Homo sapiens NPLOC4 (Nuclear protein localization protein 4 homolog) (entries 1 to 229 of 919)

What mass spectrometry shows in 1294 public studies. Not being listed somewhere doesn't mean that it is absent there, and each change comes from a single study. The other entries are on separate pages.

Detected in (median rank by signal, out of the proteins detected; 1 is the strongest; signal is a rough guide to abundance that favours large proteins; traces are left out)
  RC-K8 cells; rank 370 of 7800 (1 study)
  HEK293T cells (Homo sapiens with Severe acute respiratory syndrome coronavirus 2); rank 500 of 5200 (1 study)
  LNCaP AI cells; rank 620 of 6700 (1 study)
  iPSC-derived retinal pigment epithelium; rank 680 of 7600 (1 study)
  mammary epithelial and breast cancer cell lines; rank 510 of 4300 (1 study)
  A549-hACE2 cells (Homo sapiens with Severe acute respiratory syndrome coronavirus 2); rank 650 of 6700 (1 study)
  MCF7 and T47D cells; rank 690 of 7400 (1 study)
  osteosarcoma cells; rank 680 of 7100 (1 study)
  A549-hACE2 cells; rank 670 of 6700 (1 study)
  cultured adipocytes; rank 650 of 6000 (1 study)
  A549 cells (Homo sapiens with Simian adenovirus Y25 with Severe acute respiratory syndrome coronavirus 2); rank 690 of 6400 (1 study)
  LM2 cells; rank 740 of 7400 (1 study)
  DAOY cells; rank 680 of 5900 (2 studies, 430 to 920)
  HLE-B3 cells; rank 610 of 4600 (1 study)
  hTERT RPE-1 cells; rank 770 of 7100 (3 studies, 460 to 1300)
  TIG-3 cells; rank 740 of 6700 (1 study)
  HCCLM3 cells; rank 700 of 5800 (1 study)
  glioma stem cells; rank 770 of 7000 (3 studies, 550 to 1300)
  MEL202 R625G-DEG cells; rank 820 of 7900 (1 study)
  oral squamous cell carcinoma; rank 630 of 4600 (1 study)
  giant cell tumor of bone cells; rank 800 of 7000 (1 study)
  osteoblasts; rank 810 of 7100 (1 study)
  fibroblasts (Homo sapiens with human cytomegalovirus); rank 780 of 6600 (1 study)
  testis; rank 610 of 3900 (2 studies, 580 to 640)
  U251 cells; rank 720 of 5400 (3 studies, 660 to 910)
  NB1 cells; rank 900 of 8300 (2 studies, 650 to 1200)
  A673 cells; rank 760 of 5900 (2 studies, 670 to 850)
  NCI-H2030 cells; rank 750 of 5600 (2 studies, 710 to 790)
  synovial membrane; rank 840 of 7000 (1 study)
  GSC456 glioblastoma stem cells; rank 840 of 7000 (1 study)
  cancer cell lines; rank 850 of 6900 (2 studies, 550 to 1200)
  MAST109 cells; rank 960 of 8700 (1 study)
  SKOV3-IP1 cells; rank 810 of 6300 (1 study)
  lymphoma cell lines; rank 990 of 9100 (1 study)
  Flp-In 293 cells; rank 910 of 7700 (1 study)
  NLF cells; rank 620 of 3600 (1 study)
  bone marrow stromal stem cells; rank 640 of 3700 (1 study)
  NCI-H1568 cells; rank 900 of 7200 (1 study)
  LPS141 cells; rank 870 of 6600 (1 study)
  1BR3-hTERT cells; rank 920 of 7400 (1 study)
  placenta barrier model; rank 900 of 7000 (1 study)
  iPSC-derived neural cells; rank 1000 of 8300 (1 study)
  Ewing sarcoma cells; rank 940 of 7300 (1 study)
  pancreatic stellate cells; rank 720 of 4200 (1 study)
  Panc 10.05 cells; rank 820 of 5500 (1 study)
  GAMG cells; rank 930 of 7000 (2 studies, 890 to 970)
  colorectal cancer organoids; rank 880 of 6200 (3 studies, 820 to 1000)
  SW1990 cells; rank 940 of 7000 (1 study)
  1321N1 cells; rank 1200 of 11000 (1 study)
  Mast97 cells; rank 1000 of 8700 (1 study)
  cultured cancer cells; rank 1000 of 8300 (1 study)
  induced hepatocytes; rank 870 of 5900 (1 study)
  KCNR cells; rank 1100 of 8700 (1 study)
  bladder cancer cell lines; rank 800 of 4900 (1 study)
  UPMD2 cells; rank 650 of 3200 (1 study)
  luminal progenitor cells; rank 880 of 5800 (1 study)
  HepAD38 cells; rank 770 of 4400 (1 study)
  Panc-1 cells; rank 870 of 5600 (8 studies, middle half 770 to 1000)
  KMS-34 cells; rank 800 of 4700 (1 study)
  OVCAR-8 cells; rank 930 of 6300 (2 studies, 600 to 1300)
  retinal pigment epithelium; rank 1000 of 7100 (1 study)
  cervical squamous cell carcinoma cells; rank 950 of 6300 (1 study)
  mammary xenograft tumor (Homo sapiens with Mus musculus); rank 1100 of 8100 (1 study)
  PNT1A cells; rank 890 of 5300 (1 study)
  transplanted colon organoids; rank 840 of 4700 (1 study)
  iPSC-derived neuronal cells; rank 1100 of 7600 (1 study)
  MOLT-4 cells; rank 930 of 5600 (2 studies, 830 to 1000)
  K029A cells; rank 1000 of 6600 (1 study)
  OCI cells; rank 670 of 2900 (1 study)
  iPSC-derived astrocytes (Homo sapiens with JC polyomavirus); rank 1100 of 7600 (1 study)
  A-498 cells; rank 910 of 5300 (2 studies, 880 to 950)
  RCC4 cells; rank 1000 of 6300 (1 study)
  pancreatic cancer cell lines; rank 740 of 3500 (1 study)
  dental pulp stem cells; rank 830 of 4400 (1 study)
  kidney tubular epithelial cells; rank 1200 of 9200 (1 study)
  bronchial epithelial cells (Homo sapiens with Severe acute respiratory syndrome coronavirus 2); rank 930 of 5400 (1 study)
  OPM-2 cells; rank 1100 of 8100 (1 study)
  SCaBER cells; rank 930 of 5400 (1 study)
  cartilage chondrocytes; rank 710 of 3100 (1 study)
  Mono-Mac-6 cells; rank 1000 of 6000 (1 study)
  skin-derived mast cells; rank 830 of 4100 (1 study)
  SK-OV-3 cells; rank 820 of 3900 (5 studies, 390 to 880)
  LS180 cells; rank 1400 of 11000 (1 study)
  lung endothelial cells; rank 1200 of 8500 (1 study)
  cholangiocytes; rank 1100 of 7500 (1 study)
  OV81.2 cells; rank 1100 of 7200 (1 study)
  OCI-Ly1 cells; rank 1200 of 7900 (1 study)
  U2OS cells; rank 940 of 5000 (19 studies, middle half 880 to 1200)
  A375R cells; rank 1000 of 5600 (1 study)
  A549 cells (Homo sapiens with Human adenovirus C serotype 5); rank 1000 of 5600 (1 study)
  LN-229 cells; rank 600 of 2000 (2 studies, 330 to 860)
  HMC3 cells; rank 1200 of 8100 (2 studies, 1000 to 1400)
  NALM-6 cells; rank 1200 of 8100 (1 study)
  SET-2 cells; rank 1000 of 5900 (1 study)
  MRC-5 cells; rank 920 of 4700 (2 studies, 640 to 1200)
  LX-2 cells; rank 1200 of 7300 (2 studies, 930 to 1400)
  synovial fibroblasts; rank 1000 of 6000 (1 study)
  HCT116 cells; rank 960 of 5100 (34 studies, middle half 810 to 1100)
  neuroepithelial stem cells; rank 770 of 3200 (1 study)
  WM239A cells; rank 1100 of 7200 (1 study)
  BT-549 cells; rank 1000 of 5900 (4 studies, 350 to 1900)
  pleura; rank 1000 of 5500 (1 study)
  bronchial epithelial cells (Homo sapiens with Severe acute respiratory syndrome-related coronavirus); rank 1000 of 5400 (1 study)
  A549 cells; rank 1100 of 6200 (31 studies, middle half 880 to 1300)
  kidney endothelial cells; rank 1300 of 8500 (1 study)
  MNT-1 cells; rank 1000 of 5800 (2 studies, 870 to 1200)
  Huh7 cells (Homo sapiens with MERS coronavirus); rank 1100 of 6900 (1 study)
  NBL-S cells; rank 860 of 3900 (1 study)
  ARPE-19 cells; rank 1100 of 6600 (2 studies, 480 to 1800)
  mesangial cells; rank 1100 of 6800 (1 study)
  MM6 cells; rank 1100 of 5900 (1 study)
  HFFF-TERT fibroblasts (Homo sapiens with human cytomegalovirus); rank 1100 of 5800 (1 study)
  intestinal epithelial cell monolayers; rank 1000 of 5500 (1 study)
  dermal lymphatic endothelial cells; rank 950 of 4600 (1 study)
  KGN cells; rank 900 of 4100 (3 studies, 850 to 2100)
  blood outgrowth endothelial cells; rank 1300 of 8300 (1 study)
  H441 cells; rank 1200 of 7600 (3 studies, 53 to 1500)
  COR-L24 cells; rank 1300 of 8500 (1 study)
  HFFF-TERT fibroblasts (Homo sapiens with Human betaherpesvirus 5); rank 1200 of 7000 (2 studies, 1000 to 1400)
  AC16 cells; rank 1200 of 6500 (2 studies)
  cardiac endothelial cells; rank 1300 of 8400 (1 study)
  UPMM2 cells; rank 790 of 3000 (1 study)
  low-grade serous ovarian carcinoma cell lines; rank 1100 of 5500 (1 study)
  cancer-associated fibroblasts; rank 1200 of 6700 (2 studies, 640 to 1700)
  naive pluripotent stem cells; rank 950 of 4300 (1 study)
  UPMM3 cells; rank 820 of 3200 (1 study)
  MM.1S cells; rank 1100 of 5600 (8 studies, middle half 970 to 1300)
  gastric cancer cell lines; rank 1300 of 7500 (1 study)
  CD34+ hematopoietic stem/progenitor cells; rank 1200 of 7000 (1 study)
  CaOV3 cells; rank 1000 of 5000 (1 study)
  brain endothelial cells; rank 1400 of 8500 (1 study)
  SK-MEL-28 cells; rank 1200 of 7000 (2 studies, 830 to 1600)
  MCF7-TR cells; rank 830 of 3100 (1 study)
  liver endothelial cells; rank 1400 of 8400 (1 study)
  Ewing sarcoma xenograft tumors (Homo sapiens with Mus musculus); rank 1100 of 5600 (1 study)
  MUTZ-3 cells; rank 960 of 4200 (1 study)
  A549 cells (Homo sapiens with Influenza A virus); rank 1200 of 7100 (4 studies, 1200 to 2200)
  LP-1 cells; rank 1300 of 8100 (1 study)
  iPSC-derived endothelial cells; rank 1200 of 6700 (1 study)
  pancreatic duct-like organoids; rank 1100 of 5200 (2 studies, 900 to 1200)
  glioblastoma cells; rank 1200 of 6400 (5 studies, 720 to 3200)
  MRC-5 cells (Homo sapiens with Simian adenovirus Y25 with Severe acute respiratory syndrome coronavirus 2); rank 1200 of 5900 (1 study)
  BT-474 cells; rank 1100 of 5800 (4 studies, 750 to 1200)
  endothelial cells; rank 990 of 4300 (1 study)
  MFM223 and MDA-MB-231 cells; rank 1300 of 6900 (1 study)
  HFFF2 cells (Homo sapiens with Human betaherpesvirus 5); rank 1200 of 6800 (1 study)
  C-28/I2 cells; rank 930 of 3800 (1 study)
  HaCaT cells (Homo sapiens with Human alphaherpesvirus 1); rank 1100 of 5800 (1 study)
  TT cells; rank 1400 of 8100 (1 study)
  Calu-3 cells (Homo sapiens with Severe acute respiratory syndrome coronavirus 2); rank 1300 of 7400 (4 studies, 680 to 1900)
  RPMI-8226 cells; rank 1100 of 4900 (3 studies, 1000 to 2700)
  U-87 MG cells; rank 1300 of 7400 (3 studies, 950 to 1400)
  T24 cells; rank 1300 of 7700 (2 studies, 770 to 1900)
  SW1710 cells; rank 770 of 2500 (1 study)
  hepatic stellate cells; rank 1200 of 6400 (1 study)
  A431 cells; rank 1200 of 6200 (4 studies, 990 to 1500)
  pericytes; rank 1200 of 6500 (1 study)
  bone marrow mesenchymal stem cells; rank 960 of 4000 (3 studies, 900 to 1200)
  RKO cells; rank 1100 of 5200 (9 studies, middle half 1000 to 1200)
  peripheral blood mononuclear cells; rank 1200 of 6100 (4 studies, 930 to 1600)
  liver sinusoidal endothelial cells; rank 1300 of 6800 (1 study)
  brain organoids (Homo sapiens with Oropouche virus); rank 1100 of 5200 (1 study)
  SeAx cells; rank 910 of 3500 (1 study)
  JeKo-1 cells; rank 1200 of 5500 (1 study)
  colon organoids; rank 1100 of 5400 (2 studies, 950 to 1300)
  RPE1 cells; rank 960 of 3800 (4 studies, 860 to 1400)
  coronary artery endothelial cells; rank 980 of 3900 (4 studies, 860 to 1400)
  NIH:OVCAR-3 cells; rank 1100 of 4900 (1 study)
  92-1 cells; rank 850 of 2900 (1 study)
  adipocytes; rank 960 of 3700 (2 studies, 860 to 1100)
  iPSC-derived microglia; rank 1300 of 6500 (3 studies, 1100 to 2100)
  tumor; rank 1200 of 6200 (1 study)
  SK-MEL-239 cells; rank 1100 of 4700 (1 study)
  neuroblastoma cells; rank 980 of 3800 (1 study)
  ovarian clear cell carcinoma cells; rank 1200 of 6100 (1 study)
  HT-29 cells; rank 1400 of 7500 (5 studies, 960 to 1600)
  EA.hy926 cells; rank 1400 of 7900 (2 studies, 1100 to 1700)
  Huh7 cells (Homo sapiens with SARS coronavirus); rank 1300 of 6500 (1 study)
  HUVEC; rank 1200 of 6000 (7 studies, 940 to 1500)
  A549 cells (Homo sapiens with Influenza B virus); rank 1200 of 5300 (1 study)
  SK-MEL-2 cells; rank 1300 of 6600 (1 study)
  CA1 region of hippocampus; rank 1200 of 5300 (1 study)
  neural stem cells; rank 1500 of 8400 (2 studies, 1400 to 1500)
  ES-2 cells; rank 1100 of 4800 (1 study)
  naive T cells; rank 1200 of 5400 (1 study)
  C3A cells; rank 940 of 3400 (1 study)
  NCI-H838 cells; rank 900 of 3100 (1 study)
  JHOC-5 cells; rank 1300 of 6900 (2 studies, 1200 to 1400)
  BJ-5ta cells; rank 1300 of 6400 (1 study)
  A549 cells (Homo sapiens with Severe acute respiratory syndrome coronavirus 2); rank 1000 of 4100 (4 studies, 490 to 1300)
  HK-2 cells (Homo sapiens with Severe acute respiratory syndrome coronavirus 2); rank 1100 of 4300 (1 study)
  SW480 cells; rank 1300 of 6700 (8 studies, middle half 1000 to 1600)
  astrocytes (Homo sapiens with Human immunodeficiency virus 1 with Severe acute respiratory syndrome coronavirus 2); rank 1200 of 5600 (1 study)
  Kasumi-1 cells; rank 1100 of 5000 (2 studies, 1000 to 1300)
  A549-ACE2 cells; rank 1200 of 5700 (3 studies, 980 to 1500)
  enteroids; rank 1300 of 6300 (1 study)
  astrocytes (Homo sapiens with Severe acute respiratory syndrome coronavirus 2); rank 1200 of 5600 (1 study)
  granulosa cells; rank 1000 of 4000 (4 studies, 590 to 1400)
  SW48 cells; rank 950 of 3400 (1 study)
  LNCaP cells; rank 1300 of 6000 (7 studies, 1100 to 2600)
  SH-SY5Y cells; rank 1400 of 7300 (14 studies, middle half 920 to 1500)
  A375 cells; rank 1200 of 5800 (15 studies, middle half 1200 to 1400)
  right atrium; rank 1200 of 5200 (2 studies, 1000 to 1400)
  differentiated neurons; rank 930 of 3200 (1 study)
  NCH82 cells; rank 840 of 2600 (1 study)
  KM12L4a cells; rank 1200 of 5600 (1 study)
  MDA-MB-231 cells; rank 1100 of 4500 (37 studies, middle half 900 to 1300)
  aortic endothelial cells; rank 1300 of 6100 (2 studies, 1100 to 1400)
  MD55A3 cells; rank 1400 of 7700 (1 study)
  HFF-1 cells (Homo sapiens with Human betaherpesvirus 5); rank 1200 of 5100 (1 study)
  lentoid bodies; rank 1500 of 8700 (1 study)
  dermal microvascular endothelial cells; rank 1400 of 6700 (2 studies, 1200 to 1500)
  HEL cells; rank 1200 of 5500 (1 study)
  mesenchymal stem cells; rank 1200 of 4800 (4 studies, 690 to 1900)
  A549-ACE2 cells (Homo sapiens with Severe acute respiratory syndrome coronavirus 2); rank 1300 of 5700 (3 studies, 920 to 1500)
  articular chondrocytes; rank 1400 of 7200 (1 study)
  kidney tubulointerstitium; rank 1400 of 6800 (1 study)
  HEL92.1.7 cells; rank 1300 of 5800 (1 study)
  HUVEC-CS cells; rank 1300 of 5900 (1 study)
  BxPC-3 cells; rank 980 of 3300 (3 studies, 970 to 1500)
  breast; rank 1300 of 5900 (3 studies, 1300 to 2500)
  ACHN cells; rank 990 of 3400 (1 study)
  ML-2 cells; rank 1300 of 5800 (1 study)
  medulloblastoma tumor; rank 1500 of 8300 (1 study)
  trophectoderm-like cells; rank 1600 of 8600 (1 study)
  mature monocyte-derived dendritic cells (Homo sapiens with human herpesvirus 2); rank 1100 of 3800 (1 study)
  Huh-7 Lunet cells; rank 880 of 2700 (1 study)
  SaOS-2 cells; rank 1200 of 5400 (2 studies, 320 to 2200)
  colon goblet cells; rank 1400 of 6800 (1 study)